**APX4 (Probable L-ascorbate peroxidase 4, peroxisomal), Oryza sativa**

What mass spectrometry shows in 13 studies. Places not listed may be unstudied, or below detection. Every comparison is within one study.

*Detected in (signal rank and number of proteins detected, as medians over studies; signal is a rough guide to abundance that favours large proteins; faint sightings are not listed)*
leaf | #190 of 4500 (8 studies, middle half 140 to 300)
seedling | #190 of 4200 (1 study)
shoot | #420 of 4300 (1 study)
shoot (Oryza sativa with Rhizoctonia solani) | #470 of 4300 (1 study)
seed | #680 of 6000 (1 study)
leaf (Oryza sativa with Magnaporthe oryzae) | #470 of 2300 (1 study)
leaf (Oryza sativa with Schizotetranychus oryzae) | #260 of 510 (1 study)
cultured cells | #550 of 1900 (1 study)
anther | #760 of 1700 (1 study)

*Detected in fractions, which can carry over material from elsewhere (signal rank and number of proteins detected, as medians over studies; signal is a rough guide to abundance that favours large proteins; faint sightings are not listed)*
shoot, extracellular vesicles (Oryza sativa with Rhizoctonia solani) | #280 of 3300 (1 study)
chloroplasts, membranes | #120 of 440 (1 study)
shoot, extracellular vesicles | #490 of 3900 (1 study)